Title: Protein content of human BeWo b30 choriocarcinoma cells under DMSO vehicle (rows 1–365 of 4020)

BeWo b30 is a subclone of the BeWo human gestational choriocarcinoma line, widely used as an in vitro model of placental trophoblast. These cells were cultured for 48 h with 0.06% DMSO, the vehicle used to deliver herbal extracts in a placental safety study, and then harvested whole for label-free proteomics.

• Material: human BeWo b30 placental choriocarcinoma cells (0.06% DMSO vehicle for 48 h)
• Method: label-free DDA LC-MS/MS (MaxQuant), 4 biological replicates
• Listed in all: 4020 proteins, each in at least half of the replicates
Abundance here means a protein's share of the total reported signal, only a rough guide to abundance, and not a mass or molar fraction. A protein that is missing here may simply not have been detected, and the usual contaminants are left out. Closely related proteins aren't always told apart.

• Actin, cytoplasmic 1 (ACTB)	41000 ppm
• Neuroblast differentiation-associated protein AHNAK (AHNAK)	35000 ppm
• Nucleophosmin (NPM1)	18000 ppm
• KRT8	17000 ppm
• Histone H2B type 1-N (H2BC15)	14000 ppm
• Tubulin beta-4B chain (TUBB4B)	12000 ppm
• Tubulin alpha-1B chain (TUBA1B)	12000 ppm
• Endoplasmic reticulum chaperone BiP (HSPA5)	11000 ppm
• Triosephosphate isomerase (TPI1)	9800 ppm
• Keratin, type I cytoskeletal 19 (KRT19)	9700 ppm
• Protein disulfide-isomerase A3 (PDIA3)	8700 ppm
• Nucleolin (NCL)	8300 ppm
• Glyceraldehyde-3-phosphate dehydrogenase (GAPDH)	8300 ppm
• Alpha-enolase (ENO1)	8000 ppm
• Tropomyosin alpha-4 chain (TPM4)	6900 ppm
• PRDX1	6900 ppm
• Filamin-B (FLNB)	6800 ppm
• Heat shock cognate 71 kDa protein (HSPA8)	6500 ppm
• PPIA	6400 ppm
• Endoplasmin (HSP90B1)	6300 ppm
• Tropomyosin alpha-1 chain (TPM1)	6100 ppm
• Tubulin beta chain (TUBB)	5700 ppm
• Heat shock protein HSP 90-beta (HSP90AB1)	5700 ppm
• Stress-70 protein, mitochondrial (HSPA9)	5400 ppm
• 14-3-3 protein epsilon (YWHAE)	5200 ppm
• KRT18	5200 ppm
• 60 kDa heat shock protein, mitochondrial (HSPD1)	5100 ppm
• 10 kDa heat shock protein, mitochondrial (HSPE1)	5100 ppm
• Myosin-9 (MYH9)	5000 ppm
• Profilin-1 (PFN1)	5000 ppm
• Heterogeneous nuclear ribonucleoprotein K (HNRNPK)	5000 ppm
• Heterogeneous nuclear ribonucleoproteins A2/B1 (HNRNPA2B1)	4900 ppm
• Elongation factor 1-alpha 1 (EEF1A1)	4900 ppm
• Cofilin-1 (CFL1)	4700 ppm
• Fructose-bisphosphate aldolase A (ALDOA)	4700 ppm
• Calreticulin (CALR)	4500 ppm
• Filamin-A (FLNA)	4400 ppm
• Histone H1.4 (H1-4)	4300 ppm
• Protein disulfide-isomerase (P4HB)	4300 ppm
• Histone H1.5 (H1-5)	4000 ppm
• Heterogeneous nuclear ribonucleoprotein D0 (HNRNPD)	3900 ppm
• Phosphatidylethanolamine-binding protein 1 (PEBP1)	3800 ppm
• Heterogeneous nuclear ribonucleoprotein A1 (HNRNPA1)	3800 ppm
• ATP synthase F(1) complex subunit beta, mitochondrial (ATP5F1B)	3800 ppm
• Nuclear autoantigenic sperm protein (NASP)	3600 ppm
• Plastin-2 (LCP1)	3500 ppm
• Spectrin alpha chain, non-erythrocytic 1 (SPTAN1)	3400 ppm
• Alpha-actinin-4 (ACTN4)	3400 ppm
• Peroxiredoxin-6 (PRDX6)	3200 ppm
• L-lactate dehydrogenase B chain (LDHB)	3200 ppm
• Calumenin (CALU)	3200 ppm
• RNA-binding protein FUS (FUS)	3200 ppm
• Transgelin-2 (TAGLN2)	3200 ppm
• Calmodulin-3 (CALM3)	3100 ppm
• Protein disulfide-isomerase A4 (PDIA4)	3000 ppm
• Myosin light polypeptide 6 (MYL6)	3000 ppm
• Laminin subunit gamma-1 (LAMC1)	2900 ppm
• Protein SET (SET)	2900 ppm
• Protein S100-A11 (S100A11)	2900 ppm
• Nucleoside diphosphate kinase B (NME2)	2800 ppm
• KRT7	2800 ppm
• Stress-induced-phosphoprotein 1 (STIP1)	2800 ppm
• Caldesmon (CALD1)	2700 ppm
• Heat shock protein HSP 90-alpha (HSP90AA1)	2700 ppm
• Heterogeneous nuclear ribonucleoprotein H (HNRNPH1)	2700 ppm
• Calnexin (CANX)	2600 ppm
• Protein disulfide-isomerase A6 (PDIA6)	2600 ppm
• Amino acid transporter heavy chain SLC3A2 (SLC3A2)	2600 ppm
• Nucleoside diphosphate kinase A (NME1)	2600 ppm
• Myosin regulatory light chain 12A (MYL12A)	2500 ppm
• Malate dehydrogenase, mitochondrial (MDH2)	2500 ppm
• Thymosin beta-10 (TMSB10)	2500 ppm
• Alpha-actinin-1 (ACTN1)	2500 ppm
• Lamin-B1 (LMNB1)	2500 ppm
• Histone H4 (H4C1)	2400 ppm
• L-lactate dehydrogenase A chain (LDHA)	2400 ppm
• Heterogeneous nuclear ribonucleoprotein A3 (HNRNPA3)	2400 ppm
• Phosphoglycerate kinase 1 (PGK1)	2300 ppm
• SERPINE1 mRNA-binding protein 1 (SERBP1)	2300 ppm
• Elongation factor 2 (EEF2)	2200 ppm
• T-complex protein 1 subunit beta (CCT2)	2200 ppm
• Complement component 1 Q subcomponent-binding protein, mitochondrial (C1QBP)	2200 ppm
• Serine/arginine-rich splicing factor 1 (SRSF1)	2100 ppm
• Heterogeneous nuclear ribonucleoprotein A/B (HNRNPAB)	2100 ppm
• ANXA5	2100 ppm
• LIM and SH3 domain protein 1 (LASP1)	2100 ppm
• Large ribosomal subunit protein P1 (RPLP1)	2000 ppm
• LIM domain and actin-binding protein 1 (LIMA1)	2000 ppm
• Fatty acid synthase (FASN)	2000 ppm
• Annexin A2 (ANXA2)	2000 ppm
• Calcyclin-binding protein (CACYBP)	2000 ppm
• High mobility group protein B1 (HMGB1)	2000 ppm
• Glutathione S-transferase P (GSTP1)	1900 ppm
• Elongation factor 1-beta (EEF1B2)	1900 ppm
• Heterogeneous nuclear ribonucleoprotein D-like (HNRNPDL)	1900 ppm
• 14-3-3 protein zeta/delta (YWHAZ)	1900 ppm
• Serine/arginine-rich splicing factor 3 (SRSF3)	1900 ppm
• Glucosidase 2 subunit beta (PRKCSH)	1900 ppm
• Transketolase (TKT)	1800 ppm
• Ezrin (EZR)	1800 ppm
• Tropomyosin alpha-3 chain (TPM3)	1800 ppm
• Transcription intermediary factor 1-beta (TRIM28)	1800 ppm
• Far upstream element-binding protein 1 (FUBP1)	1800 ppm
• Desmoglein-2 (DSG2)	1800 ppm
• Thioredoxin domain-containing protein 5 (TXNDC5)	1700 ppm
• Laminin subunit beta-1 (LAMB1)	1700 ppm
• Nucleoprotein TPR (TPR)	1700 ppm
• Reticulocalbin-1 (RCN1)	1700 ppm
• Phosphoglycerate mutase 1 (PGAM1)	1700 ppm
• Fascin (FSCN1)	1700 ppm
• TXN	1700 ppm
• Kinectin (KTN1)	1700 ppm
• Histone-binding protein RBBP4 (RBBP4)	1700 ppm
• Heterogeneous nuclear ribonucleoprotein M (HNRNPM)	1600 ppm
• Heterogeneous nuclear ribonucleoprotein A0 (HNRNPA0)	1600 ppm
• Heterogeneous nuclear ribonucleoprotein U (HNRNPU)	1600 ppm
• Acyl-CoA-binding protein (DBI)	1600 ppm
• Eukaryotic translation initiation factor 5A-1 (EIF5A)	1600 ppm
• Splicing factor 3B subunit 2 (SF3B2)	1600 ppm
• Catenin alpha-1 (CTNNA1)	1600 ppm
• Proliferating cell nuclear antigen (PCNA)	1600 ppm
• Sodium/potassium-transporting ATPase subunit alpha-1 (ATP1A1)	1600 ppm
• Heterogeneous nuclear ribonucleoproteins C1/C2 (HNRNPC)	1500 ppm
• Ribosome-binding protein 1 (RRBP1)	1500 ppm
• Pyruvate kinase PKM (PKM)	1500 ppm
• Hepatoma-derived growth factor (HDGF)	1500 ppm
• Ubiquitin-40S ribosomal protein S27a (RPS27A)	1500 ppm
• 14-3-3 protein theta (YWHAQ)	1500 ppm
• Heat shock 70 kDa protein 1B (HSPA1B)	1400 ppm
• Proliferation marker protein Ki-67 (MKI67)	1400 ppm
• Probable ATP-dependent RNA helicase DDX17 (DDX17)	1400 ppm
• Endoplasmic reticulum resident protein 29 (ERP29)	1400 ppm
• Far upstream element-binding protein 2 (KHSRP)	1400 ppm
• Prothymosin alpha (PTMA)	1300 ppm
• Large ribosomal subunit protein bL27m (MRPL27)	1300 ppm
• Nucleobindin-1 (NUCB1)	1300 ppm
• Chromobox protein homolog 3 (CBX3)	1300 ppm
• ATP synthase F(1) complex subunit alpha, mitochondrial (ATP5F1A)	1300 ppm
• Tubulin-specific chaperone A (TBCA)	1300 ppm
• Splicing factor, proline- and glutamine-rich (SFPQ)	1300 ppm
• Leucine-rich repeat-containing protein 59 (LRRC59)	1300 ppm
• Small ribosomal subunit protein uS2 (RPSA)	1300 ppm
• Cytochrome c oxidase subunit 5A, mitochondrial (COX5A)	1300 ppm
• Vinculin (VCL)	1300 ppm
• Caprin-1 (CAPRIN1)	1200 ppm
• Basigin (BSG)	1200 ppm
• Ras GTPase-activating protein-binding protein 1 (G3BP1)	1200 ppm
• T-complex protein 1 subunit gamma (CCT3)	1200 ppm
• Src substrate cortactin (CTTN)	1200 ppm
• Microtubule-associated protein 4 (MAP4)	1200 ppm
• Nuclear transport factor 2 (NUTF2)	1200 ppm
• Brain acid soluble protein 1 (BASP1)	1200 ppm
• Small ribosomal subunit protein eS19 (RPS19)	1200 ppm
• Reticulocalbin-2 (RCN2)	1100 ppm
• Large ribosomal subunit protein uL10 (RPLP0)	1100 ppm
• Heat shock 70 kDa protein 4 (HSPA4)	1100 ppm
• Prelamin-A/C (LMNA)	1100 ppm
• Heterogeneous nuclear ribonucleoprotein F (HNRNPF)	1100 ppm
• Histone H2A type 1-J (H2AC14)	1100 ppm
• Proliferation-associated protein 2G4 (PA2G4)	1100 ppm
• Peroxiredoxin-2 (PRDX2)	1100 ppm
• Desmoplakin (DSP)	1100 ppm
• Small ribosomal subunit protein eS21 (RPS21)	1100 ppm
• SUMO-activating enzyme subunit 1 (SAE1)	1100 ppm
• High mobility group protein B2 (HMGB2)	1100 ppm
• Inositol-3-phosphate synthase 1 (ISYNA1)	1100 ppm
• Cytochrome c oxidase subunit 5B, mitochondrial (COX5B)	1100 ppm
• Lupus La protein (SSB)	1100 ppm
• Eukaryotic initiation factor 4A-I (EIF4A1)	1100 ppm
• Stathmin (STMN1)	1100 ppm
• Ras GTPase-activating-like protein IQGAP1 (IQGAP1)	1100 ppm
• Early endosome antigen 1 (EEA1)	1100 ppm
• Y-box-binding protein 1 (YBX1)	1100 ppm
• T-complex protein 1 subunit theta (CCT8)	1100 ppm
• Hsc70-interacting protein (ST13)	1100 ppm
• 14-3-3 protein beta/alpha (YWHAB)	1100 ppm
• T-complex protein 1 subunit epsilon (CCT5)	1100 ppm
• ATP synthase peripheral stalk subunit d, mitochondrial (ATP5PD)	1100 ppm
• Enhancer of rudimentary homolog (ERH)	1100 ppm
• Leucine-rich repeat flightless-interacting protein 1 (LRRFIP1)	1100 ppm
• Fumarate hydratase, mitochondrial (FH)	1100 ppm
• ATP-dependent RNA helicase A (DHX9)	1100 ppm
• Serine/arginine-rich splicing factor 2 (SRSF2)	1100 ppm
• Lamina-associated polypeptide 2, isoform alpha (TMPO)	1000 ppm
• Small ribosomal subunit protein eS28 (RPS28)	1000 ppm
• Chloride intracellular channel protein 1 (CLIC1)	1000 ppm
• Sodium/potassium-transporting ATPase subunit beta-3 (ATP1B3)	1000 ppm
• Cytosolic non-specific dipeptidase (CNDP2)	1000 ppm
• Ubiquitin-conjugating enzyme E2 N (UBE2N)	1000 ppm
• Parkinson disease protein 7 (PARK7)	1000 ppm
• Transitional endoplasmic reticulum ATPase (VCP)	990 ppm
• Elongation factor Tu, mitochondrial (TUFM)	980 ppm
• Serine/arginine-rich splicing factor 9 (SRSF9)	980 ppm
• Spectrin beta chain, non-erythrocytic 1 (SPTBN1)	970 ppm
• 26S proteasome regulatory subunit 10B (PSMC6)	960 ppm
• Matrin-3 (MATR3)	960 ppm
• Heat shock 70 kDa protein 6 (HSPA6)	960 ppm
• Small ribosomal subunit protein eS12 (RPS12)	960 ppm
• Hypoxia up-regulated protein 1 (HYOU1)	950 ppm
• Inorganic pyrophosphatase (PPA1)	950 ppm
• THO complex subunit 4 (ALYREF)	950 ppm
• Plastin-3 (PLS3)	940 ppm
• Small ribosomal subunit protein eS17 (RPS17)	940 ppm
• Large ribosomal subunit protein P2 (RPLP2)	930 ppm
• Integrin beta-4 (ITGB4)	920 ppm
• High mobility group protein B3 (HMGB3)	910 ppm
• Prohibitin 1 (PHB1)	910 ppm
• Ubiquitin-conjugating enzyme E2 L3 (UBE2L3)	910 ppm
• Translationally-controlled tumor protein (TPT1)	910 ppm
• Prostaglandin E synthase 3 (PTGES3)	910 ppm
• Vesicle-associated membrane protein 8 (VAMP8)	900 ppm
• Transferrin receptor protein 1 (TFRC)	900 ppm
• Nucleosome assembly protein 1-like 1 (NAP1L1)	900 ppm
• RNA-binding protein 8A (RBM8A)	890 ppm
• Large ribosomal subunit protein uL22 (RPL17)	890 ppm
• Calpastatin (CAST)	890 ppm
• Scaffold attachment factor B1 (SAFB)	880 ppm
• Cingulin (CGN)	870 ppm
• Ran-specific GTPase-activating protein (RANBP1)	870 ppm
• Neutral alpha-glucosidase AB (GANAB)	870 ppm
• SOD1	860 ppm
• Puromycin-sensitive aminopeptidase (NPEPPS)	860 ppm
• Isocitrate dehydrogenase [NADP] cytoplasmic (IDH1)	850 ppm
• Serine/threonine-protein kinase 36 (STK36)	850 ppm
• Histone H3.2 (H3C15)	840 ppm
• Protein S100-A10 (S100A10)	840 ppm
• Ubiquilin-1 (UBQLN1)	840 ppm
• KH domain-containing, RNA-binding, signal transduction-associated protein 1 (KHDRBS1)	840 ppm
• CD2-associated protein (CD2AP)	840 ppm
• Vesicular integral-membrane protein VIP36 (LMAN2)	830 ppm
• Heat shock-related 70 kDa protein 2 (HSPA2)	820 ppm
• 14-3-3 protein sigma (SFN)	820 ppm
• Nucleosome assembly protein 1-like 4 (NAP1L4)	810 ppm
• PDZ and LIM domain protein 1 (PDLIM1)	810 ppm
• Signal recognition particle 14 kDa protein (SRP14)	800 ppm
• Serine/threonine-protein phosphatase 2A 65 kDa regulatory subunit A alpha isoform (PPP2R1A)	800 ppm
• Proteasome subunit alpha type-5 (PSMA5)	800 ppm
• Glycine cleavage system H protein, mitochondrial (GCSH)	800 ppm
• Kinesin-like protein KIF27 (KIF27)	800 ppm
• Interleukin enhancer-binding factor 3 (ILF3)	790 ppm
• Pre-mRNA-processing-splicing factor 8 (PRPF8)	790 ppm
• Heterogeneous nuclear ribonucleoprotein Q (SYNCRIP)	780 ppm
• Peptidyl-prolyl cis-trans isomerase FKBP3 (FKBP3)	780 ppm
• Cadherin-1 (CDH1)	780 ppm
• Clathrin heavy chain 1 (CLTC)	770 ppm
• CAP-Gly domain-containing linker protein 1 (CLIP1)	770 ppm
• Peptidyl-prolyl cis-trans isomerase FKBP1A (FKBP1A)	770 ppm
• Eukaryotic translation initiation factor 4B (EIF4B)	740 ppm
• Heterogeneous nuclear ribonucleoprotein H3 (HNRNPH3)	740 ppm
• T-complex protein 1 subunit alpha (TCP1)	740 ppm
• SAP domain-containing ribonucleoprotein (SARNP)	730 ppm
• Mesencephalic astrocyte-derived neurotrophic factor (MANF)	730 ppm
• Calcium-regulated heat-stable protein 1 (CARHSP1)	730 ppm
• Poly [ADP-ribose] polymerase 1 (PARP1)	730 ppm
• Heterogeneous nuclear ribonucleoprotein R (HNRNPR)	720 ppm
• Solute carrier family 2, facilitated glucose transporter member 3 (SLC2A3)	710 ppm
• Treacle protein (TCOF1)	710 ppm
• NACHT, LRR and PYD domains-containing protein 2 (NLRP2)	710 ppm
• Aldehyde dehydrogenase, mitochondrial (ALDH2)	710 ppm
• Spliceosome RNA helicase DDX39B (DDX39B)	700 ppm
• Importin subunit beta-1 (KPNB1)	700 ppm
• Ubiquitin-like modifier-activating enzyme 1 (UBA1)	690 ppm
• C-1-tetrahydrofolate synthase, cytoplasmic (MTHFD1)	690 ppm
• Serine/arginine-rich splicing factor 6 (SRSF6)	690 ppm
• Serine/arginine-rich splicing factor 7 (SRSF7)	690 ppm
• Destrin (DSTN)	680 ppm
• Acidic leucine-rich nuclear phosphoprotein 32 family member A (ANP32A)	680 ppm
• Protein PRRC2C (PRRC2C)	680 ppm
• Galectin-3 (LGALS3)	680 ppm
• Polypyrimidine tract-binding protein 1 (PTBP1)	680 ppm
• GTP-binding nuclear protein Ran (RAN)	680 ppm
• Leucine-rich PPR motif-containing protein, mitochondrial (LRPPRC)	670 ppm
• Polyadenylate-binding protein 1 (PABPC1)	670 ppm
• Adenylyl cyclase-associated protein 1 (CAP1)	670 ppm
• Calponin-3 (CNN3)	670 ppm
• Solute carrier family 2, facilitated glucose transporter member 1 (SLC2A1)	660 ppm
• Alpha-2-macroglobulin receptor-associated protein (LRPAP1)	660 ppm
• Eukaryotic translation initiation factor 4H (EIF4H)	660 ppm
• Activated RNA polymerase II transcriptional coactivator p15 (SUB1)	650 ppm
• Serine/arginine-rich splicing factor 11 (SRSF11)	650 ppm
• Serpin B9 (SERPINB9)	650 ppm
• Thyroid hormone receptor-associated protein 3 (THRAP3)	650 ppm
• Dynactin subunit 2 (DCTN2)	650 ppm
• X-ray repair cross-complementing protein 6 (XRCC6)	640 ppm
• Na(+)/H(+) exchange regulatory cofactor NHE-RF1 (NHERF1)	640 ppm
• Ubiquitin-associated protein 2-like (UBAP2L)	640 ppm
• Protein phosphatase 1G (PPM1G)	640 ppm
• RNA-binding motif protein, X chromosome (RBMX)	640 ppm
• Lactoylglutathione lyase (GLO1)	640 ppm
• High mobility group protein HMG-I/HMG-Y (HMGA1)	640 ppm
• Integrin alpha-6 (ITGA6)	640 ppm
• Putative RNA-binding protein Luc7-like 2 (LUC7L2)	630 ppm
• Tubulin beta-8 chain (TUBB8)	630 ppm
• Epidermal growth factor receptor substrate 15-like 1 (EPS15L1)	630 ppm
• 26S proteasome regulatory subunit 6A (PSMC3)	620 ppm
• Transaldolase (TALDO1)	620 ppm
• 14 kDa phosphohistidine phosphatase (PHPT1)	620 ppm
• Putative heat shock protein HSP 90-beta 2 (HSP90AB2P)	620 ppm
• Bifunctional phosphoribosylaminoimidazole carboxylase/phosphoribosylaminoimidazole succinocarboxamide synthetase (PAICS)	610 ppm
• Serine-threonine kinase receptor-associated protein (STRAP)	610 ppm
• UV excision repair protein RAD23 homolog B (RAD23B)	610 ppm
• Protein canopy homolog 2 (CNPY2)	610 ppm
• Translocon-associated protein subunit alpha (SSR1)	610 ppm
• Single-stranded DNA-binding protein, mitochondrial (SSBP1)	610 ppm
• Small ubiquitin-related modifier 2 (SUMO2)	610 ppm
• Peptidyl-prolyl cis-trans isomerase FKBP4 (FKBP4)	610 ppm
• Peroxiredoxin-5, mitochondrial (PRDX5)	610 ppm
• Adenosine 5'-monophosphoramidase HINT1 (HINT1)	600 ppm
• Poly(rC)-binding protein 1 (PCBP1)	600 ppm
• Myosin-10 (MYH10)	600 ppm
• Protein DEK (DEK)	590 ppm
• T-complex protein 1 subunit zeta (CCT6A)	590 ppm
• Insulin-like growth factor 2 mRNA-binding protein 1 (IGF2BP1)	590 ppm
• Probable ATP-dependent RNA helicase DDX5 (DDX5)	590 ppm
• Cysteine and glycine-rich protein 1 (CSRP1)	590 ppm
• Aldo-keto reductase family 1 member B1 (AKR1B1)	590 ppm
• S-phase kinase-associated protein 1 (SKP1)	580 ppm
• Integrin beta-1 (ITGB1)	580 ppm
• Glucose-6-phosphate isomerase (GPI)	580 ppm
• F-actin-capping protein subunit alpha-1 (CAPZA1)	580 ppm
• Heterogeneous nuclear ribonucleoprotein L (HNRNPL)	570 ppm
• Non-POU domain-containing octamer-binding protein (NONO)	570 ppm
• RNA-splicing ligase RtcB homolog (RTCB)	570 ppm
• T-complex protein 1 subunit delta (CCT4)	570 ppm
• Ras-related protein Rab-11B (RAB11B)	570 ppm
• Tubulin beta-6 chain (TUBB6)	570 ppm
• Splicing factor 1 (SF1)	570 ppm
• Vesicle-associated membrane protein-associated protein A (VAPA)	570 ppm
• Cytochrome c oxidase subunit 4 isoform 1, mitochondrial (COX4I1)	570 ppm
• Transforming acidic coiled-coil-containing protein 2 (TACC2)	570 ppm
• Targeting protein for Xklp2 (TPX2)	560 ppm
• Alanine--tRNA ligase, cytoplasmic (AARS1)	560 ppm
• Prosaposin (PSAP)	560 ppm
• Serine/arginine repetitive matrix protein 2 (SRRM2)	560 ppm
• Nuclear migration protein nudC (NUDC)	560 ppm
• Catenin delta-1 (CTNND1)	550 ppm
• Ras-related protein Rab-1A (RAB1A)	550 ppm
• Drebrin (DBN1)	550 ppm
• Eukaryotic translation initiation factor 4 gamma 1 (EIF4G1)	550 ppm
• Small ribosomal subunit protein uS11 (RPS14)	540 ppm
• Cysteine-rich protein 1 (CRIP1)	540 ppm
• Talin-1 (TLN1)	540 ppm
• Inosine-5'-monophosphate dehydrogenase 2 (IMPDH2)	540 ppm
• cAMP-dependent protein kinase type II-alpha regulatory subunit (PRKAR2A)	530 ppm
• Jupiter microtubule associated homolog 2 (JPT2)	530 ppm
• Eukaryotic translation initiation factor 1 (EIF1)	530 ppm
• Sorting nexin-2 (SNX2)	530 ppm
• Proteasome subunit alpha type-7 (PSMA7)	530 ppm
• ATP synthase peripheral stalk subunit F6, mitochondrial (ATP5PF)	530 ppm
• Protein-L-isoaspartate(D-aspartate) O-methyltransferase (PCMT1)	530 ppm
• Centromere protein F (CENPF)	530 ppm
• Stathmin-2 (STMN2)	520 ppm
• Elongation factor 1-gamma (EEF1G)	520 ppm
• Cytoskeleton-associated protein 4 (CKAP4)	520 ppm
• Small ribosomal subunit protein uS7 (RPS5)	520 ppm
• Tumor protein D54 (TPD52L2)	510 ppm
• Calponin-2 (CNN2)	510 ppm
• SNW domain-containing protein 1 (SNW1)	510 ppm
• Cell division control protein 42 homolog (CDC42)	510 ppm
• T-complex protein 1 subunit eta (CCT7)	510 ppm
• Splicing factor 3A subunit 1 (SF3A1)	510 ppm
• Histone H2B type 1-B (H2BC3)	510 ppm
• Apoptotic chromatin condensation inducer in the nucleus (ACIN1)	510 ppm
• Non-selective voltage-gated ion channel VDAC1 (VDAC1)	500 ppm
• Deoxyuridine 5'-triphosphate nucleotidohydrolase, mitochondrial (DUT)	500 ppm

Cytoskeletal actin, tubulins and the large scaffold protein AHNAK lead the list, alongside the simple-epithelial keratins 8, 18 and 19 expected of a trophoblast-derived carcinoma line. Endoplasmic reticulum chaperones such as BiP, endoplasmin, calreticulin and protein disulfide-isomerases rank high, as do the glycolytic enzymes triosephosphate isomerase, GAPDH and alpha-enolase.